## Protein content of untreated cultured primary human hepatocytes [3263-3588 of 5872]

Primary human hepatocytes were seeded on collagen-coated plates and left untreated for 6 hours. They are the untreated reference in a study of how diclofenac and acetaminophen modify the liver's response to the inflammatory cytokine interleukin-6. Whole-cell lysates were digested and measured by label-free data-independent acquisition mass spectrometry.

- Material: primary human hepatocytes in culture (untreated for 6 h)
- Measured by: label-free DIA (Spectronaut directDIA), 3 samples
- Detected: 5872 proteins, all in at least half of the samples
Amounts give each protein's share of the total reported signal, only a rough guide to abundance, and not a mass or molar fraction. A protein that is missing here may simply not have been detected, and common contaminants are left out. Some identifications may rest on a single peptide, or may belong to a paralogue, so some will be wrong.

symbol	share (ppm)
VTI1B	11
MIOS	11
MAP3K20	11
MRPL57	11
EXOSC6	11
GOLGA5	11
PVR	11
BUD31	11
ANO10	11
PTPN1	11
CD276	11
SLAIN2	11
PARVB	11
SLC11A2	11
RAB3GAP1	11
RAB17	11
CASP7	11
CPTP	11
HAT1	11
BABAM2	11
AKT1	11
VMA12	11
SYNGR2	11
SLIT1	11
MRPL54	11
WASL	11
FRG1	11
MTPN	11
DHFR	11
S100A13	11
WARS2	11
FAM98C	11
EPB41L5	11
BRAT1	11
RRAS2	11
TBCEL	11
PSMD10	11
MRPS23	11
MRPL23	11
ATP5PF	11
ZFP36L1	11
TSR1	11
OCLN	11
TOMM34	11
BCAP29	11
GIGYF2	11
LAMTOR3	11
RFK	11
CCZ1B/CCZ1	11
MRPS2	11
OXNAD1	11
WDR43	11
SCRN3	11
CEMIP2	11
MTM1	11
DHRS11	11
SLC25A44	11
DGUOK	11
CRELD1	11
PAWR	11
CDC42EP1	11
EPDR1	11
ENAH	11
CDK11B/CDK11A	11
PEX16	11
TPD52	11
KYAT1	11
LIPC	11
RP2	11
SRRM1	11
MBLAC2	11
RAP1GDS1	11
FTSJ3	11
SPG7	11
OMA1	11
VPS33B	11
ISCU	11
PTDSS1	11
TMEM50A	11
NUP160	11
MRPS5	11
ZNHIT2	11
NOSIP	11
WASHC5	11
IFRD2	11
ABHD6	11
TGFBI	11
VPS53	11
FOCAD	11
OARD1	11
ABHD4	11
DMTN	11
TAP1	11
MRPL58	11
TSPAN8	11
POLR1A	11
MAPK14	11
SNX17	11
POLE	11
TTPAL	11
UCK2	11
UTP14A	11
DNAJB4	11
NADSYN1	11
CDK5	11
UBE2R2	11
ITPK1	11
FNBP1L	11
MTIF2	11
ATP6V1C1	11
CYP7A1	11
LSM3	11
FBXO22	11
NOP16	11
BAX	11
DNAJC10	11
PPP2R1B	11
WASF2	11
FAM50A	11
IGFBP1	11
SMAP1	11
EDEM3	11
DAB2	11
HBS1L	11
DTD1	11
NLRP5	11
EXOC4	11
MRPL39	11
NDUFAF5	11
NPM3	11
ERBIN	11
CLDN1	11
UNG	11
FNDC3B	11
GLTP	10
PFDN6	10
FAF1	10
AGTRAP	10
FARS2	10
MTMR10	10
COX19	10
PRMT3	10
HMGN5	10
CYP4F22	10
AAAS	10
ST7	10
GADD45GIP1	10
THUMPD3	10
GTF2F2	10
PLOD1	10
PRRC2C	10
EIF2B1	10
FABP5	10
CHMP3	10
LPIN1	10
SAP30BP	10
EXOC2	10
SESN2	10
SLC4A2	10
CYP4V2	10
C11orf98	10
KIFBP	10
TMEM68	10
RPP25L	10
ANKRD28	10
GALNT1	10
COG8	10
DGKH	10
EXOSC5	10
EFL1	10
ABCB4	10
AAR2	10
YIF1A	10
SEPTIN6	10
PFN3	10
UBLCP1	10
CPSF3	10
RBM15	10
MRPL17	10
DHX29	10
PNPLA6	10
AK6	10
BCAS3	10
CASP8	10
PPP4R1	10
RETREG2	10
RNASET2	10
POLR2E	10
MRPS6	10
TNS2	10
XPNPEP2	10
PARVA	10
NDUFAF7	10
THG1L	10
CCDC90B	10
CHCHD6	10
EMC8	10
STRN3	10
CNRIP1	10
FAM114A2	9.9
SCPEP1	9.9
STAT5B	9.9
RSRC2	9.9
ARFIP1	9.9
DUT	9.9
TRAPPC5	9.9
METAP2	9.9
IGFBP4	9.9
PHLDB2	9.9
RAF1	9.9
ARHGAP35	9.9
LPIN2	9.9
SET	9.9
GTF2F1	9.9
SELENOT	9.9
CPN2	9.9
SPAG7	9.9
DCAF7	9.9
MON2	9.9
HNRNPLL	9.8
DHPS	9.8
TMEM41A	9.8
NAA35	9.8
ARID4A	9.8
UBE2E1	9.8
PSEN1	9.8
BOLA2	9.8
TMUB1	9.8
PTP4A1	9.8
LDLR	9.8
MYORG	9.8
RBM4	9.8
FGD4	9.7
NELFA	9.7
MRPL37	9.7
CD9	9.7
PLPP6	9.7
ANKHD1	9.7
ELP2	9.7
ADISSP	9.7
AIDA	9.7
ZC3H11A	9.7
BANF1	9.7
STX7	9.7
PELO	9.7
JTB	9.7
ACOT2	9.6
ZCCHC8	9.6
RBX1	9.6
LRG1	9.6
C5	9.6
LYRM2	9.6
PIP4K2C	9.6
SRA1	9.6
IFITM1/IFITM3/IFITM2	9.6
UBL4A	9.6
VWA5A	9.6
GM2A	9.6
TMTC3	9.6
TASOR	9.5
BRCC3	9.5
SMIM12	9.5
FASTKD5	9.5
TTC19	9.5
GIPC2	9.5
NUP37	9.5
CWF19L1	9.5
ANO6	9.5
GPD2	9.5
SLC46A1	9.5
SDHAF2	9.5
PPP1R8	9.5
PTK2	9.5
GRIPAP1	9.5
RSL24D1	9.5
HTRA1	9.5
XPC	9.5
PNO1	9.5
PPM1F	9.4
NHLRC3	9.4
ASPA	9.4
UQCC2	9.4
LAMTOR1	9.4
TRADD	9.4
FSCN1	9.4
MRPL18	9.4
CD46	9.4
NXF1	9.4
TSPAN9	9.4
QRSL1	9.4
CRADD	9.4
SMAD4	9.4
VAMP8	9.4
ZC3H7B	9.3
ATP6V1D	9.3
MTRES1	9.3
MIEN1	9.3
HEATR3	9.3
NCOA5	9.3
GGA2	9.3
SLC22A7	9.3
FHIP2A	9.3
PPFIBP2	9.3
TAOK3	9.3
CASP6	9.3
NOB1	9.3
LUC7L3	9.2
DNAJB9	9.2
PARP14	9.2
OSBPL8	9.2
FPGS	9.2
PTPRA	9.2
UBA7	9.2
ISCA1	9.2
TAF15	9.2
MRPL16	9.2
RFT1	9.2
TMEM126B	9.2
NUP43	9.2
CD44	9.1
CSRP2	9.1
PLSCR4	9.1
NUDT2	9.1
POLR2H	9.1
EXOSC9	9.1
CGNL1	9.1